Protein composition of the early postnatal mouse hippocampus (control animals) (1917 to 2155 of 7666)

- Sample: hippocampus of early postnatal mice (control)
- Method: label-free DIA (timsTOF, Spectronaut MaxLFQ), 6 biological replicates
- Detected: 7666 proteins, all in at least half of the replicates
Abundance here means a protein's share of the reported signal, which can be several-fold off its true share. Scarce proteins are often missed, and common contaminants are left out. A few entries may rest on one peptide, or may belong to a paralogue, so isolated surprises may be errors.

Rank	Gene name	Accession	Name	Amount (ppm)
1917	Nop56	Q9D6Z1	Nucleolar protein 56	81
1918	Ubl4a	P21126	Ubiquitin-like protein 4A	81
1919	Nfs1	Q9Z1J3	Cysteine desulfurase	81
1920	Pacsin2	Q9WVE8	Protein kinase C and casein kinase substrate in neurons protein 2	81
1921	Slc12a2	E9QM38	Solute carrier family 12 member 2	81
1922	Dcaf7	P61963	DDB1- and CUL4-associated factor 7	81
1923	Lmo7	E9PYF4	LIM domain only 7	81
1924	Dnaja3	Q99M87	DnaJ homolog subfamily A member 3, mitochondrial	81
1925	Gfus	P23591	GDP-L-fucose synthase	81
1926	Tomm34	Q9CYG7	Mitochondrial import receptor subunit TOM34	81
1927	Raph1	F2Z3U3	Ras association (RalGDS/AF-6) and pleckstrin homology domains 1	81
1928	Arhgap44	Q5SSM3	Rho GTPase-activating protein 44	81
1929	Nipsnap3b	Q9CQE1	Protein NipSnap homolog 3B	81
1930	Ccdc22	Q9JIG7	Coiled-coil domain-containing protein 22	81
1931	Emd	O08579	Emerin	81
1932	Papss1	Q60967	Bifunctional 3'-phosphoadenosine 5'-phosphosulfate synthase 1	81
1933	Plpp3	Q99JY8	Phospholipid phosphatase 3	81
1934	Tnpo2	E9PV58	Transportin-2	81
1935	Prpsap1	Q9D0M1	Phosphoribosyl pyrophosphate synthase-associated protein 1	81
1936	Mast1	Q9R1L5	Microtubule-associated serine/threonine-protein kinase 1	81
1937	Gpcpd1	Q8C0L9	Glycerophosphocholine phosphodiesterase GPCPD1	81
1938	Rlbp1	Q9Z275	Retinaldehyde-binding protein 1	81
1939	Sez6l2	Q4V9Z5	Seizure 6-like protein 2	81
1940	Acin1	Q9JIX8	Apoptotic chromatin condensation inducer in the nucleus	81
1941	Eci2	Q9WUR2	Enoyl-CoA delta isomerase 2	80
1942	Pak2	Q8CIN4	Serine/threonine-protein kinase PAK 2	80
1943	Idi1	P58044	Isopentenyl-diphosphate Delta-isomerase 1	80
1944	Arhgap23	Q69ZH9	Rho GTPase-activating protein 23	80
1945	Dgki	D3YWQ0	Diacylglycerol kinase iota	80
1946	Trappc8	A0A286YCX6	Trafficking protein particle complex 8	80
1947	Cryz	P47199	Quinone oxidoreductase	80
1948	Puf60	Q3UEB3	Poly(U)-binding-splicing factor PUF60	80
1949	Pfdn6	Q03958	Prefoldin subunit 6	80
1950	Olfm1	O88998	Noelin	80
1951	Eif1ax	Q8BMJ3	Eukaryotic translation initiation factor 1A, X-chromosomal	80
1952	Eif3h	Q91WK2	Eukaryotic translation initiation factor 3 subunit H	80
1953	Fam136a	Q9CR98	Protein FAM136A	80
1954	Rps24	P62849	Small ribosomal subunit protein eS24	80
1955	Rpl35	Q6ZWV7	Large ribosomal subunit protein uL29	79
1956	Vma21	Q78T54	Vacuolar ATPase assembly integral membrane protein Vma21	79
1957	Efl1	Q8C0D5	Elongation factor-like GTPase 1	79
1958	Vps53	Q8CCB4	Vacuolar protein sorting-associated protein 53 homolog	79
1959	Apmap	Q9D7N9	Adipocyte plasma membrane-associated protein	79
1960	Ndufa6	Q9CQZ5	NADH dehydrogenase [ubiquinone] 1 alpha subcomplex subunit 6	79
1961	Acad8	Q9D7B6	Isobutyryl-CoA dehydrogenase, mitochondrial	79
1962	Ptpre	P49446	Receptor-type tyrosine-protein phosphatase epsilon	79
1963	Plxna2	P70207	Plexin-A2	79
1964	Tsg101	Q61187	Tumor susceptibility gene 101 protein	79
1965	Ptrh2	Q8R2Y8	Peptidyl-tRNA hydrolase 2, mitochondrial	79
1966	Fkbp2	P45878	Peptidyl-prolyl cis-trans isomerase FKBP2	79
1967	Csk	P41241	Tyrosine-protein kinase CSK	79
1968	Rgs6	Q9Z2H2	Regulator of G-protein signaling 6	79
1969	Vps33a	Q9D2N9	Vacuolar protein sorting-associated protein 33A	79
1970	Kpna1	Q60960	Importin subunit alpha-5	79
1971	Atp6v1g1	Q9CR51	V-type proton ATPase subunit G 1	79
1972	Dtna	Q8CFR5	Dystrobrevin	79
1973	Zfr	O88532	Zinc finger RNA-binding protein	79
1974	Drg1	P32233	Developmentally-regulated GTP-binding protein 1	79
1975	Gabrb1	P50571	Gamma-aminobutyric acid receptor subunit beta-1	79
1976	Dgkh	A0A2I3BQ48	Diacylglycerol kinase	78
1977	Ttr	P07309	Transthyretin	78
1978	Aldh3a2	P47740	Aldehyde dehydrogenase family 3 member A2	78
1979	Auh	Q9JLZ3	Methylglutaconyl-CoA hydratase, mitochondrial	78
1980	Appl2	Q8K3G9	DCC-interacting protein 13-beta	78
1981	Kifbp	Q6ZPU9	KIF-binding protein	78
1982	Ddx46	Q569Z5	Probable ATP-dependent RNA helicase DDX46	78
1983	Abhd16a	Q9Z1Q2	Phosphatidylserine lipase ABHD16A	78
1984	Dpp10	Q6NXK7	Inactive dipeptidyl peptidase 10	78
1985	Snph	Q80U23	Syntaphilin	78
1986	Aip	O08915	AH receptor-interacting protein	78
1987	Lin7c	O88952	Protein lin-7 homolog C	78
1988	Chmp4b	Q9D8B3	Charged multivesicular body protein 4b	78
1989	Ensa	P60840	Alpha-endosulfine	77
1990	Gm49601	A0A338P6R8	Septin	77
1991	Eipr1	Q8K0G5	EARP and GARP complex-interacting protein 1	77
1992	Cacna2d2	Q6PHS9	Voltage-dependent calcium channel subunit alpha-2/delta-2	77
1993	Aarsd1	Q3THG9	Alanyl-tRNA editing protein Aarsd1	77
1994	Fn1	A0A087WR50	Fibronectin	77
1995	Kif3a	P28741	Kinesin-like protein KIF3A	77
1996	Map1lc3a	Q91VR7	Microtubule-associated protein 1 light chain 3 alpha	77
1997	Vps4a	Q8VEJ9	Vacuolar protein sorting-associated protein 4A	77
1998	Sh3kbp1	Q8R550	SH3 domain-containing kinase-binding protein 1	77
1999	Preb	Q9WUQ2	Guanine nucleotide-exchange factor SEC12	77
2000	Elavl3	Q60900	ELAV-like protein 3	77
2001	Mcts1	Q9DB27	Malignant T-cell-amplified sequence 1	77
2002	Tomm40	Q9QYA2	Mitochondrial import receptor subunit TOM40 homolog	77
2003	Csnk2b	P67871	Casein kinase II subunit beta	77
2004	Cck	P09240	Cholecystokinin	77
2005	Akr7a2	Q8CG76	Aflatoxin B1 aldehyde reductase member 2	77
2006	Rac3	A2AC13	Ras-related C3 botulinum toxin substrate 3	76
2007	Ptgr2	Q8VDQ1	Prostaglandin reductase 2	76
2008	Cacnb1	A2A543	Calcium channel voltage-dependent subunit beta 1	76
2009	Copg2	Q9QXK3	Coatomer subunit gamma-2	76
2010	Ddx19a	Q61655	ATP-dependent RNA helicase DDX19A	76
2011	Skt	A2AQ25	Sickle tail protein	76
2012	Sema7a	Q9QUR8	Semaphorin-7A	76
2013	Decr1	Q9CQ62	2,4-dienoyl-CoA reductase [(3E)-enoyl-CoA-producing], mitochondrial	76
2014	Smc3	Q9CW03	Structural maintenance of chromosomes protein 3	76
2015	Wdr44	Q6NVE8	WD repeat-containing protein 44	76
2016	Ubfd1	Q78JW9	Ubiquitin domain-containing protein UBFD1	76
2017	Itm2b	O89051	Integral membrane protein 2B	76
2018	Rasgrf1	P27671	Ras-specific guanine nucleotide-releasing factor 1	75
2019	Itgav	P43406	Integrin alpha-V	75
2020	Dis3l2	Q8CI75	DIS3-like exonuclease 2	75
2021	Wfs1	P56695	Wolframin	75
2022	Pex5	O09012	Peroxisomal targeting signal 1 receptor	75
2023	Srp72	F8VQC1	Signal recognition particle subunit SRP72	75
2024	Ift22	Q9DAI2	Intraflagellar transport protein 22 homolog	75
2025	Rimbp2	Q80U40	RIMS-binding protein 2	75
2026	Rpl21	O09167	Large ribosomal subunit protein eL21	75
2027	Cpsf6	Q6NVF9	Cleavage and polyadenylation specificity factor subunit 6	75
2028	Ndufaf1	Q9CWX2	Complex I intermediate-associated protein 30, mitochondrial	75
2029	Rab11fip5	A0A0N4SW73	Rab11 family-interacting protein 5	75
2030	Ccdc47	Q9D024	PAT complex subunit CCDC47	75
2031	Cox7c	P17665	Cytochrome c oxidase subunit 7C, mitochondrial	75
2032	Hspa13	Q8BM72	Heat shock 70 kDa protein 13	75
2033	Vwa5a	Q99KC8	von Willebrand factor A domain-containing protein 5A	75
2034	Ylpm1	D3YWX2	YLP motif-containing protein 1	75
2035	Cox6a1	P43024	Cytochrome c oxidase subunit 6A1, mitochondrial	74
2036	Dnajb1	Q9QYJ3	DnaJ homolog subfamily B member 1	74
2037	Chgb	P16014	Secretogranin-1	74
2038	Lsm4	Q9QXA5	U6 snRNA-associated Sm-like protein LSm4	74
2039	Hmgcl	P38060	Hydroxymethylglutaryl-CoA lyase, mitochondrial	74
2040	Aplp1	Q03157	Amyloid beta precursor like protein 1	74
2041	Ago1	Q8CJG1	Protein argonaute-1	74
2042	Pmpcb	Q9CXT8	Mitochondrial-processing peptidase subunit beta	74
2043	Ttc7b	E9Q6P5	Tetratricopeptide repeat protein 7B	74
2044	Nsdhl	Q9R1J0	Sterol-4-alpha-carboxylate 3-dehydrogenase, decarboxylating	74
2045	Psd	Q5DTT2	PH and SEC7 domain-containing protein 1	74
2046	Trip12	G5E870	E3 ubiquitin-protein ligase TRIP12	74
2047	Ak4	Q9WUR9	Adenylate kinase 4, mitochondrial	74
2048	Npy	P57774	Pro-neuropeptide Y	74
2049	Manf	Q9CXI5	Mesencephalic astrocyte-derived neurotrophic factor	74
2050	Eif2s2	Q99L45	Eukaryotic translation initiation factor 2 subunit 2	74
2051	Armc10	Q9D0L7	Armadillo repeat-containing protein 10	74
2052	Tmsb10	Q6ZWY8	Thymosin beta-10	74
2053	Csnk2a2	O54833	Casein kinase II subunit alpha'	74
2054	Hdac2	P70288	Histone deacetylase 2	74
2055	Rps17	P63276	Small ribosomal subunit protein eS17	74
2056	Arpp19	P56212	cAMP-regulated phosphoprotein 19	73
2057	Uchl5	Q9WUP7	Ubiquitin carboxyl-terminal hydrolase isozyme L5	73
2058	Gabra1	P62812	Gamma-aminobutyric acid receptor subunit alpha-1	73
2059	Dlgap3	Q6PFD5	Disks large-associated protein 3	73
2060	Ppm1g	Q61074	Protein phosphatase 1G	73
2061	Mtarc2	Q922Q1	Mitochondrial amidoxime reducing component 2	73
2062	Ssrp1	Q08943	FACT complex subunit SSRP1	73
2063	Srsf5	O35326	Serine/arginine-rich splicing factor 5	73
2064	Eif2a	Q8BJW6	Eukaryotic translation initiation factor 2A	73
2065	Tmcc1	Q69ZZ6	Transmembrane and coiled-coil domains protein 1	73
2066	Cpeb3	A0A0R4J102	Cytoplasmic polyadenylation element-binding protein 3	73
2067	Ksr1	Q61097	Kinase suppressor of Ras 1	73
2068	Sez6l	Q6P1D5	Seizure 6-like protein	73
2069	Slc25a23	Q6GQS1	Mitochondrial adenyl nucleotide antiporter SLC25A23	72
2070	Dnajc11	Q5U458	DnaJ homolog subfamily C member 11	72
2071	Mpp3	Q6XE40	MAGUK p55 subfamily member 3	72
2072	Itm2c	Q91VK4	Integral membrane protein 2C	72
2073	Lman1	Q9D0F3	Protein ERGIC-53	72
2074	Rps27	A0A0G2JG29	40S ribosomal protein S27	72
2075	Elp3	Q9CZX0	Elongator complex protein 3	72
2076	Guk1	Q64520	Guanylate kinase	72
2077	Lig3	P97386	DNA ligase 3	72
2078	Vps16	Q920Q4	Vacuolar protein sorting-associated protein 16 homolog	72
2079	Taok1	Q5F2E8	Serine/threonine-protein kinase TAO1	72
2080	Mdp1	Q9D967	Magnesium-dependent phosphatase 1	72
2081	Snx30	Q8CE50	Sorting nexin-30	72
2082	Ass1	P16460	Argininosuccinate synthase	72
2083	Gclc	P97494	Glutamate--cysteine ligase catalytic subunit	72
2084	Dnajc7	Q9QYI3	DnaJ homolog subfamily C member 7	72
2085	Tiam1	G3UWG2	T-lymphoma invasion and metastasis-inducing protein 1	72
2086	Clptm1	Q8VBZ3	Putative lipid scramblase CLPTM1	72
2087	Ddx42	Q810A7	ATP-dependent RNA helicase DDX42	72
2088	Pgrmc2	Q80UU9	Membrane-associated progesterone receptor component 2	72
2089	Elfn2	Q68FM6	Protein phosphatase 1 regulatory subunit 29	71
2090	Pigs	Q6PD26	GPI-anchor transamidase component PIGS	71
2091	Atg2b	Q80XK6	Autophagy-related protein 2 homolog B	71
2092	Nit1	Q8VDK1	Deaminated glutathione amidase	71
2093	Myo1b	P46735	Unconventional myosin-Ib	71
2094	Glrx5	Q80Y14	Glutaredoxin-related protein 5, mitochondrial	71
2095	Pfdn5	Q9WU28	Prefoldin subunit 5	71
2096	Arrb1	Q8BWG8	Beta-arrestin-1	71
2097	Acyp2	P56375	Acylphosphatase-2	71
2098	Rapgef4	Q9EQZ6	Rap guanine nucleotide exchange factor 4	71
2099	Ptpn9	O35239	Tyrosine-protein phosphatase non-receptor type 9	71
2100	Sphkap	E9PUC4	A-kinase anchor protein SPHKAP	71
2101	Slc2a1	P17809	Solute carrier family 2, facilitated glucose transporter member 1	71
2102	Pdpr	Q7TSQ8	Pyruvate dehydrogenase phosphatase regulatory subunit, mitochondrial	71
2103	Thrap3	Q569Z6	Thyroid hormone receptor-associated protein 3	71
2104	Denr	Q9CQJ6	Density-regulated protein	71
2105	Evl	P70429	Ena/VASP-like protein	71
2106	Rab9b	Q8BHH2	Ras-related protein Rab-9B	71
2107	Timm8a1	Q9WVA2	Mitochondrial import inner membrane translocase subunit Tim8 A	71
2108	Fis1	Q9CQ92	Mitochondrial fission 1 protein	71
2109	Sorcs2	Q9EPR5	VPS10 domain-containing receptor SorCS2	71
2110	Cdipt	Q8VDP6	CDP-diacylglycerol--inositol 3-phosphatidyltransferase	71
2111	Cit	P49025	Citron Rho-interacting kinase	71
2112	Hibch	Q8QZS1	3-hydroxyisobutyryl-CoA hydrolase, mitochondrial	70
2113	Fam171a2	A2A699	Protein FAM171A2	70
2114	Usp10	P52479	Ubiquitin carboxyl-terminal hydrolase 10	70
2115	Oplah	Q8K010	5-oxoprolinase	70
2116	Eif2b1	Q99LC8	Translation initiation factor eIF2B subunit alpha	70
2117	Lsm3	P62311	U6 snRNA-associated Sm-like protein LSm3	70
2118	Exog	Q8C163	Nuclease EXOG, mitochondrial	70
2119	Atxn2	O70305	Ataxin-2	70
2120	Efr3b	Q6ZQ18	Protein EFR3 homolog B	70
2121	Emc8	O70378	ER membrane protein complex subunit 8	70
2122	Pdk1	Q8BFP9	[Pyruvate dehydrogenase (acetyl-transferring)] kinase isozyme 1, mitochondrial	70
2123	Fmr1	D3Z6U8	Synaptic functional regulator FMR1	70
2124	H1-1	P43275	Histone H1.1	70
2125	Ttyh3	Q6P5F7	Protein tweety homolog 3	70
2126	Gabarapl2	P60521	Gamma-aminobutyric acid receptor-associated protein-like 2	70
2127	C2cd5	A0A0N4SW93	C2 domain-containing protein 5	69
2128	Thsd7a	Q69ZU6	Thrombospondin type-1 domain-containing protein 7A	69
2129	Mag	P20917	Myelin-associated glycoprotein	69
2130	Arf6	P62331	ADP-ribosylation factor 6	69
2131	Cryl1	Q99KP3	Lambda-crystallin homolog	69
2132	Eml4	A0A0R4J0H0	Echinoderm microtubule-associated protein-like 4	69
2133	Tmsb4x	P20065	Thymosin beta-4	69
2134	Crocc	Q8CJ40	Rootletin	69
2135	Plxnd1	Q3UH93	Plexin-D1	69
2136	Atg3	Q9CPX6	Ubiquitin-like-conjugating enzyme ATG3	69
2137	Prpsap2	Q8R574	Phosphoribosyl pyrophosphate synthase-associated protein 2	69
2138	Fubp3	A2AJ72	Far upstream element (FUSE)-binding protein 3	69
2139	Ipo9	Q91YE6	Importin-9	69
2140	Ube2i	P63280	SUMO-conjugating enzyme UBC9	69
2141	Rheb	Q921J2	GTP-binding protein Rheb	68
2142	Snx6	Q6P8X1	Sorting nexin-6	68
2143	Vps25	Q9CQ80	Vacuolar protein-sorting-associated protein 25	68
2144	Cbr3	Q8K354	Carbonyl reductase [NADPH] 3	68
2145	Ctps1	P70698	CTP synthase 1	68
2146	Hid1	Q8R1F6	Protein HID1	68
2147	Rap1b	Q99JI6	Ras-related protein Rap-1b	68
2148	Prrc2a	Q7TSC1	Protein PRRC2A	68
2149	Lcp1	Q61233	Plastin-2	68
2150	Map7d2	A2AG50	MAP7 domain-containing protein 2	68
2151	Stk39	Q9Z1W9	STE20/SPS1-related proline-alanine-rich protein kinase	68
2152	Sqstm1	Q64337	Sequestosome-1	68
2153	Celf4	Q7TSY6	CUGBP Elav-like family member 4	67
2154	Naa35	Q6PHQ8	N-alpha-acetyltransferase 35, NatC auxiliary subunit	67
2155	Creld1	Q91XD7	Protein disulfide isomerase Creld1	67